Title: Drosophila melanogaster O-acyltransferase (mdy)

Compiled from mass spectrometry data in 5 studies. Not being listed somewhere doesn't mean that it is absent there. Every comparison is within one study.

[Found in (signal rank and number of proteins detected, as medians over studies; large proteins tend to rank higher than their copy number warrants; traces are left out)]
- larva [no. 310 of 5000 (1 study)]
- prepupa [no. 630 of 6900 (1 study)]
- head [no. 1800 of 5800 (2 studies, 1200 to 2500)]
- S2R+ cells [no. 3000 of 4300 (1 study)]

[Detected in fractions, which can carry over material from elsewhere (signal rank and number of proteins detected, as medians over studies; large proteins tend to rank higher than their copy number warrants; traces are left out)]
- embryo, nucleus [no. 790 of 3600 (1 study)]